## Perchloric acid-depleted blood plasma proteome of children and adolescents (Homo sapiens) (1 to 134 of 1076)

Blood plasma was collected from a large pediatric cohort of healthy children and children with many different, often rare, diseases. All samples are pooled together here. Before analysis, the plasma was treated with perchloric acid, which precipitates most of the very abundant plasma proteins. The acid-soluble fraction that stays in solution, rich in heavily glycosylated proteins, was digested and measured by label-free data-independent mass spectrometry, which makes lower-abundance proteins easier to detect than in untreated plasma.

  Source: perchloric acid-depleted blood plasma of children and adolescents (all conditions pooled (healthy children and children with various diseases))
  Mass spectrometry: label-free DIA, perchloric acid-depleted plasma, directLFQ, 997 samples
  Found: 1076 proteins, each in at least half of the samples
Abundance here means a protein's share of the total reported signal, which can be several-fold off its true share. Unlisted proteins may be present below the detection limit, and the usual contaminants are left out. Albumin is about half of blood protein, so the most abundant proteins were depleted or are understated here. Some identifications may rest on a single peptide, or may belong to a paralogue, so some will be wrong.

{"gene_name": "ORM1", "accession": "P02763", "protein": "Alpha-1-acid glycoprotein 1", "amount (%)": 41, "found_in": "997/997"}
{"gene_name": "HPX", "accession": "P02790", "protein": "Hemopexin", "amount (%)": 10, "found_in": "997/997"}
{"gene_name": "APOH", "accession": "P02749", "protein": "Beta-2-glycoprotein 1", "amount (%)": 5.2, "found_in": "997/997"}
{"gene_name": "APOC3", "accession": "P02656", "protein": "Apolipoprotein C-III", "amount (%)": 3.4, "found_in": "997/997"}
{"gene_name": "SERPINA1", "accession": "P01009", "protein": "Alpha-1-antitrypsin", "amount (%)": 2.9, "found_in": "997/997"}
{"gene_name": "ORM2", "accession": "P19652", "protein": "Alpha-1-acid glycoprotein 2", "amount (%)": 2.2, "found_in": "997/997"}
{"gene_name": "SERPINC1", "accession": "P01008", "protein": "Antithrombin-III", "amount (%)": 2.1, "found_in": "997/997"}
{"gene_name": "ALB", "accession": "P02768", "protein": "Albumin", "amount (%)": 1.9, "found_in": "997/997"}
{"gene_name": "SERPING1", "accession": "P05155", "protein": "Plasma protease C1 inhibitor", "amount (%)": 1.7, "found_in": "997/997"}
{"gene_name": "TTR", "accession": "P02766", "protein": "Transthyretin", "amount (%)": 1.6, "found_in": "997/997"}
{"gene_name": "SERPINA6", "accession": "P08185", "protein": "Corticosteroid-binding globulin", "amount (%)": 1.6, "found_in": "997/997"}
{"gene_name": "HPR", "accession": "P00739", "protein": "Haptoglobin-related protein", "amount (%)": 1.2, "found_in": "997/997"}
{"gene_name": "AMBP", "accession": "P02760", "protein": "Protein AMBP", "amount (%)": 0.98, "found_in": "997/997"}
{"gene_name": "SELL", "accession": "P14151", "protein": "L-selectin", "amount (%)": 0.98, "found_in": "997/997"}
{"gene_name": "KNG1", "accession": "P01042", "protein": "Kininogen-1", "amount (%)": 0.88, "found_in": "997/997"}
{"gene_name": "SERPINA7", "accession": "P05543", "protein": "Thyroxine-binding globulin", "amount (%)": 0.87, "found_in": "997/997"}
{"gene_name": "CD44", "accession": "P16070", "protein": "CD44 antigen", "amount (%)": 0.8, "found_in": "997/997"}
{"gene_name": "ATRN", "accession": "O75882", "protein": "Attractin", "amount (%)": 0.66, "found_in": "997/997"}
{"gene_name": "APOD", "accession": "P05090", "protein": "Apolipoprotein D", "amount (%)": 0.65, "found_in": "997/997"}
{"gene_name": "SELENOP", "accession": "P49908", "protein": "Selenoprotein P", "amount (%)": 0.65, "found_in": "997/997"}
{"gene_name": "APOA1", "accession": "P02647", "protein": "Apolipoprotein A-I", "amount (%)": 0.62, "found_in": "997/997"}
{"gene_name": "HP", "accession": "P00738", "protein": "Haptoglobin", "amount (%)": 0.61, "found_in": "997/997"}
{"gene_name": "PRG4", "accession": "Q92954", "protein": "Proteoglycan 4", "amount (%)": 0.56, "found_in": "997/997"}
{"gene_name": "SERPINA3", "accession": "P01011", "protein": "Alpha-1-antichymotrypsin", "amount (%)": 0.49, "found_in": "997/997"}
{"gene_name": "FGA", "accession": "P02671", "protein": "Fibrinogen alpha chain", "amount (%)": 0.46, "found_in": "997/997"}
{"gene_name": "ICAM2", "accession": "P13598", "protein": "Intercellular adhesion molecule 2", "amount (%)": 0.43, "found_in": "997/997"}
{"gene_name": "HBA1", "accession": "P69905", "protein": "Hemoglobin subunit alpha", "amount (%)": 0.43, "found_in": "997/997"}
{"gene_name": "PPBP", "accession": "P02775", "protein": "Platelet basic protein", "amount (%)": 0.43, "found_in": "997/997"}
{"gene_name": "PF4", "accession": "P02776", "protein": "Platelet factor 4", "amount (%)": 0.41, "found_in": "997/997"}
{"gene_name": "IGHA1", "accession": "P01876", "protein": "Immunoglobulin heavy constant alpha 1", "amount (%)": 0.39, "found_in": "997/997"}
{"gene_name": "CFP", "accession": "P27918", "protein": "Properdin", "amount (%)": 0.38, "found_in": "997/997"}
{"gene_name": "APOC2", "accession": "P02655", "protein": "Apolipoprotein C-II", "amount (%)": 0.36, "found_in": "997/997"}
{"gene_name": "CLU", "accession": "P10909", "protein": "Clusterin", "amount (%)": 0.35, "found_in": "997/997"}
{"gene_name": "TF", "accession": "P02787", "protein": "Serotransferrin", "amount (%)": 0.35, "found_in": "997/997"}
{"gene_name": "IGHG1", "accession": "P01857", "protein": "Immunoglobulin heavy constant gamma 1", "amount (%)": 0.35, "found_in": "997/997"}
{"gene_name": "APOA2", "accession": "P02652", "protein": "Apolipoprotein A-II", "amount (%)": 0.32, "found_in": "997/997"}
{"gene_name": "A2M", "accession": "P01023", "protein": "Alpha-2-macroglobulin", "amount (%)": 0.32, "found_in": "997/997"}
{"gene_name": "HBB", "accession": "P68871", "protein": "Hemoglobin subunit beta", "amount (%)": 0.29, "found_in": "997/997"}
{"gene_name": "VTN", "accession": "P04004", "protein": "Vitronectin", "amount (%)": 0.29, "found_in": "997/997"}
{"gene_name": "IGHG3", "accession": "P01860", "protein": "Immunoglobulin heavy constant gamma 3", "amount (%)": 0.27, "found_in": "997/997"}
{"gene_name": "HRG", "accession": "P04196", "protein": "Histidine-rich glycoprotein", "amount (%)": 0.27, "found_in": "997/997"}
{"gene_name": "C3", "accession": "P01024", "protein": "Complement C3", "amount (%)": 0.26, "found_in": "997/997"}
{"gene_name": "AHSG", "accession": "P02765", "protein": "Alpha-2-HS-glycoprotein", "amount (%)": 0.26, "found_in": "997/997"}
{"gene_name": "PTPRJ", "accession": "Q12913", "protein": "Receptor-type tyrosine-protein phosphatase eta", "amount (%)": 0.24, "found_in": "997/997"}
{"gene_name": "PTGDS", "accession": "P41222", "protein": "Prostaglandin-H2 D-isomerase", "amount (%)": 0.23, "found_in": "997/997"}
{"gene_name": "IGLL5", "accession": "B9A064", "protein": "Immunoglobulin lambda-like polypeptide 5", "amount (%)": 0.23, "found_in": "997/997"}
{"gene_name": "IGFBP3", "accession": "P17936", "protein": "Insulin-like growth factor-binding protein 3", "amount (%)": 0.21, "found_in": "997/997"}
{"gene_name": "APOC1", "accession": "P02654", "protein": "Apolipoprotein C-I", "amount (%)": 0.16, "found_in": "997/997"}
{"gene_name": "LAMP1", "accession": "P11279", "protein": "Lysosome-associated membrane glycoprotein 1", "amount (%)": 0.16, "found_in": "997/997"}
{"gene_name": "ICAM3", "accession": "P32942", "protein": "Intercellular adhesion molecule 3", "amount (%)": 0.16, "found_in": "997/997"}
{"gene_name": "CADM1", "accession": "Q9BY67", "protein": "Cell adhesion molecule 1", "amount (%)": 0.15, "found_in": "997/997"}
{"gene_name": "LYVE1", "accession": "Q9Y5Y7", "protein": "Lymphatic vessel endothelial hyaluronic acid receptor 1", "amount (%)": 0.14, "found_in": "997/997"}
{"gene_name": "ICAM1", "accession": "P05362", "protein": "Intercellular adhesion molecule 1", "amount (%)": 0.14, "found_in": "997/997"}
{"gene_name": "FCGR3A", "accession": "P08637", "protein": "Low affinity immunoglobulin gamma Fc region receptor III-A", "amount (%)": 0.14, "found_in": "997/997"}
{"gene_name": "MMRN2", "accession": "Q9H8L6", "protein": "Multimerin-2", "amount (%)": 0.13, "found_in": "997/997"}
{"gene_name": "FGB", "accession": "P02675", "protein": "Fibrinogen beta chain", "amount (%)": 0.12, "found_in": "997/997"}
{"gene_name": "ACAN", "accession": "P16112", "protein": "Aggrecan core protein", "amount (%)": 0.11, "found_in": "997/997"}
{"gene_name": "SERPINF2", "accession": "P08697", "protein": "Alpha-2-antiplasmin", "amount (%)": 0.11, "found_in": "997/997"}
{"gene_name": "C4B", "accession": "P0C0L5", "protein": "Complement C4-B", "amount (%)": 0.11, "found_in": "997/997"}
{"gene_name": "FGG", "accession": "P02679", "protein": "Fibrinogen gamma chain", "amount (%)": 0.1, "found_in": "997/997"}
{"gene_name": "PVR", "accession": "P15151", "protein": "Poliovirus receptor", "amount (%)": 0.097, "found_in": "997/997"}
{"gene_name": "LCN2", "accession": "P80188", "protein": "Neutrophil gelatinase-associated lipocalin", "amount (%)": 0.096, "found_in": "997/997"}
{"gene_name": "GP1BA", "accession": "P07359", "protein": "Platelet glycoprotein Ib alpha chain", "amount (%)": 0.094, "found_in": "997/997"}
{"gene_name": "FGFR1", "accession": "P11362", "protein": "Fibroblast growth factor receptor 1", "amount (%)": 0.083, "found_in": "997/997"}
{"gene_name": "FCGR3B", "accession": "O75015", "protein": "Low affinity immunoglobulin gamma Fc region receptor III-B", "amount (%)": 0.08, "found_in": "997/997"}
{"gene_name": "KIT", "accession": "P10721", "protein": "Mast/stem cell growth factor receptor Kit", "amount (%)": 0.078, "found_in": "997/997"}
{"gene_name": "TMSB4X", "accession": "P62328", "protein": "Thymosin beta-4", "amount (%)": 0.078, "found_in": "997/997"}
{"gene_name": "CHL1", "accession": "O00533", "protein": "Neural cell adhesion molecule L1-like protein", "amount (%)": 0.078, "found_in": "997/997"}
{"gene_name": "AFM", "accession": "P43652", "protein": "Afamin", "amount (%)": 0.077, "found_in": "997/997"}
{"gene_name": "RNASE1", "accession": "P07998", "protein": "Ribonuclease pancreatic", "amount (%)": 0.077, "found_in": "997/997"}
{"gene_name": "IGKV4-1", "accession": "P06312", "protein": "Immunoglobulin kappa variable 4-1", "amount (%)": 0.077, "found_in": "997/997"}
{"gene_name": "AZGP1", "accession": "P25311", "protein": "Zinc-alpha-2-glycoprotein", "amount (%)": 0.076, "found_in": "997/997"}
{"gene_name": "IL1RAP", "accession": "Q9NPH3", "protein": "Interleukin-1 receptor accessory protein", "amount (%)": 0.073, "found_in": "997/997"}
{"gene_name": "LAMP2", "accession": "P13473", "protein": "Lysosome-associated membrane glycoprotein 2", "amount (%)": 0.072, "found_in": "997/997"}
{"gene_name": "LRG1", "accession": "P02750", "protein": "Leucine-rich alpha-2-glycoprotein", "amount (%)": 0.071, "found_in": "997/997"}
{"gene_name": "CBLN4", "accession": "Q9NTU7", "protein": "Cerebellin-4", "amount (%)": 0.07, "found_in": "997/997"}
{"gene_name": "COL1A1", "accession": "P02452", "protein": "Collagen alpha-1(I) chain", "amount (%)": 0.07, "found_in": "997/997"}
{"gene_name": "IGHM", "accession": "P01871", "protein": "Immunoglobulin heavy constant mu", "amount (%)": 0.064, "found_in": "994/997"}
{"gene_name": "PODXL", "accession": "O00592", "protein": "Podocalyxin", "amount (%)": 0.063, "found_in": "997/997"}
{"gene_name": "ICOSLG", "accession": "O75144", "protein": "ICOS ligand", "amount (%)": 0.062, "found_in": "997/997"}
{"gene_name": "HEG1", "accession": "Q9ULI3", "protein": "Protein HEG homolog 1", "amount (%)": 0.06, "found_in": "997/997"}
{"gene_name": "IGKC", "accession": "P01834", "protein": "Immunoglobulin kappa constant", "amount (%)": 0.06, "found_in": "997/997"}
{"gene_name": "BASP1", "accession": "P80723", "protein": "Brain acid soluble protein 1", "amount (%)": 0.053, "found_in": "997/997"}
{"gene_name": "APOB", "accession": "P04114", "protein": "Apolipoprotein B-100", "amount (%)": 0.053, "found_in": "997/997"}
{"gene_name": "ALCAM", "accession": "Q13740", "protein": "CD166 antigen", "amount (%)": 0.052, "found_in": "997/997"}
{"gene_name": "GOLM1", "accession": "Q8NBJ4", "protein": "Golgi membrane protein 1", "amount (%)": 0.052, "found_in": "997/997"}
{"gene_name": "ADGRG2", "accession": "Q8IZP9", "protein": "Adhesion G-protein coupled receptor G2", "amount (%)": 0.051, "found_in": "997/997"}
{"gene_name": "SRGN", "accession": "P10124", "protein": "Serglycin", "amount (%)": 0.049, "found_in": "997/997"}
{"gene_name": "PLXDC2", "accession": "Q6UX71", "protein": "Plexin domain-containing protein 2", "amount (%)": 0.048, "found_in": "997/997"}
{"gene_name": "PI16", "accession": "Q6UXB8", "protein": "Peptidase inhibitor 16", "amount (%)": 0.048, "found_in": "997/997"}
{"gene_name": "ADGRG6", "accession": "Q86SQ4", "protein": "Adhesion G-protein coupled receptor G6", "amount (%)": 0.047, "found_in": "997/997"}
{"gene_name": "SPP1", "accession": "P10451", "protein": "Osteopontin", "amount (%)": 0.046, "found_in": "997/997"}
{"gene_name": "APOA4", "accession": "P06727", "protein": "Apolipoprotein A-IV", "amount (%)": 0.045, "found_in": "997/997"}
{"gene_name": "COL6A3", "accession": "P12111", "protein": "Collagen alpha-3(VI) chain", "amount (%)": 0.045, "found_in": "997/997"}
{"gene_name": "BCHE", "accession": "P06276", "protein": "Cholinesterase", "amount (%)": 0.045, "found_in": "997/997"}
{"gene_name": "BST1", "accession": "Q10588", "protein": "ADP-ribosyl cyclase/cyclic ADP-ribose hydrolase 2", "amount (%)": 0.045, "found_in": "997/997"}
{"gene_name": "IL6ST", "accession": "P40189", "protein": "Interleukin-6 receptor subunit beta", "amount (%)": 0.042, "found_in": "997/997"}
{"gene_name": "GPNMB", "accession": "Q14956", "protein": "Transmembrane glycoprotein NMB", "amount (%)": 0.041, "found_in": "997/997"}
{"gene_name": "SERPINA4", "accession": "P29622", "protein": "Kallistatin", "amount (%)": 0.041, "found_in": "997/997"}
{"gene_name": "C1RL", "accession": "Q9NZP8", "protein": "Complement C1r subcomponent-like protein", "amount (%)": 0.04, "found_in": "997/997"}
{"gene_name": "MERTK", "accession": "Q12866", "protein": "Tyrosine-protein kinase Mer", "amount (%)": 0.039, "found_in": "997/997"}
{"gene_name": "IGHG2", "accession": "P01859", "protein": "Immunoglobulin heavy constant gamma 2", "amount (%)": 0.039, "found_in": "997/997"}
{"gene_name": "FN1", "accession": "P02751", "protein": "Fibronectin", "amount (%)": 0.039, "found_in": "997/997"}
{"gene_name": "CEACAM1", "accession": "P13688", "protein": "Cell adhesion molecule CEACAM1", "amount (%)": 0.039, "found_in": "997/997"}
{"gene_name": "ITIH4", "accession": "Q14624", "protein": "Inter-alpha-trypsin inhibitor heavy chain H4", "amount (%)": 0.039, "found_in": "997/997"}
{"gene_name": "PTPRZ1", "accession": "P23471", "protein": "Receptor-type tyrosine-protein phosphatase zeta", "amount (%)": 0.038, "found_in": "997/997"}
{"gene_name": "NCAM1", "accession": "P13591", "protein": "Neural cell adhesion molecule 1", "amount (%)": 0.037, "found_in": "997/997"}
{"gene_name": "PTPRC", "accession": "P08575", "protein": "Receptor-type tyrosine-protein phosphatase C", "amount (%)": 0.035, "found_in": "997/997"}
{"gene_name": "CCL14", "accession": "Q16627", "protein": "C-C motif chemokine 14", "amount (%)": 0.034, "found_in": "997/997"}
{"gene_name": "CD55", "accession": "P08174", "protein": "Complement decay-accelerating factor", "amount (%)": 0.034, "found_in": "997/997"}
{"gene_name": "CP", "accession": "P00450", "protein": "Ceruloplasmin", "amount (%)": 0.034, "found_in": "996/997"}
{"gene_name": "SNCA", "accession": "P37840", "protein": "Alpha-synuclein", "amount (%)": 0.033, "found_in": "997/997"}
{"gene_name": "SAA4", "accession": "P35542", "protein": "Serum amyloid A-4 protein", "amount (%)": 0.033, "found_in": "997/997"}
{"gene_name": "CSF1R", "accession": "P07333", "protein": "Macrophage colony-stimulating factor 1 receptor", "amount (%)": 0.032, "found_in": "997/997"}
{"gene_name": "FSTL1", "accession": "Q12841", "protein": "Follistatin-related protein 1", "amount (%)": 0.031, "found_in": "997/997"}
{"gene_name": "LSAMP", "accession": "Q13449", "protein": "Limbic system-associated membrane protein", "amount (%)": 0.03, "found_in": "997/997"}
{"gene_name": "SPARCL1", "accession": "Q14515", "protein": "SPARC-like protein 1", "amount (%)": 0.03, "found_in": "997/997"}
{"gene_name": "LUM", "accession": "P51884", "protein": "Lumican", "amount (%)": 0.029, "found_in": "997/997"}
{"gene_name": "REG1A", "accession": "P05451", "protein": "Lithostathine-1-alpha", "amount (%)": 0.029, "found_in": "997/997"}
{"gene_name": "PLG", "accession": "P00747", "protein": "Plasminogen", "amount (%)": 0.028, "found_in": "997/997"}
{"gene_name": "ATF6B", "accession": "Q99941", "protein": "Cyclic AMP-dependent transcription factor ATF-6 beta", "amount (%)": 0.028, "found_in": "997/997"}
{"gene_name": "ADGRF5", "accession": "Q8IZF2", "protein": "Adhesion G protein-coupled receptor F5", "amount (%)": 0.028, "found_in": "997/997"}
{"gene_name": "SERPINA5", "accession": "P05154", "protein": "Plasma serine protease inhibitor", "amount (%)": 0.028, "found_in": "997/997"}
{"gene_name": "CUTA", "accession": "O60888", "protein": "Protein CutA", "amount (%)": 0.027, "found_in": "997/997"}
{"gene_name": "IGKV3-15", "accession": "P01624", "protein": "Immunoglobulin kappa variable 3-15", "amount (%)": 0.027, "found_in": "996/997"}
{"gene_name": "S100A8", "accession": "P05109", "protein": "Protein S100-A8", "amount (%)": 0.027, "found_in": "997/997"}
{"gene_name": "UBB/UBC/RPS27A/…", "accession": "P0CG47", "protein": "Polyubiquitin-B", "amount (%)": 0.027, "found_in": "997/997"}
{"gene_name": "MMRN1", "accession": "Q13201", "protein": "Multimerin-1", "amount (%)": 0.027, "found_in": "997/997"}
{"gene_name": "MEGF9", "accession": "Q9H1U4", "protein": "Multiple epidermal growth factor-like domains protein 9", "amount (%)": 0.026, "found_in": "997/997"}
{"gene_name": "COL5A2", "accession": "P05997", "protein": "Collagen alpha-2(V) chain", "amount (%)": 0.025, "found_in": "997/997"}
{"gene_name": "PTPRB", "accession": "P23467", "protein": "Receptor-type tyrosine-protein phosphatase beta", "amount (%)": 0.025, "found_in": "997/997"}
{"gene_name": "TGOLN2", "accession": "O43493", "protein": "Trans-Golgi network integral membrane protein 2", "amount (%)": 0.025, "found_in": "997/997"}
{"gene_name": "COL2A1", "accession": "P02458", "protein": "Collagen alpha-1(II) chain", "amount (%)": 0.025, "found_in": "997/997"}
{"gene_name": "PROCR", "accession": "Q9UNN8", "protein": "Endothelial protein C receptor", "amount (%)": 0.024, "found_in": "997/997"}

The top of the list is led by alpha-1-acid glycoprotein 1, hemopexin, beta-2-glycoprotein 1 and other heavily glycosylated proteins that stay soluble in perchloric acid, while albumin ranks lower than it would in untreated plasma. This ranking reflects which proteins survive acid treatment, not native plasma concentrations. Platelet proteins such as platelet basic protein and platelet factor 4, along with hemoglobin chains, may partly reflect platelet activation or red-cell lysis during blood handling.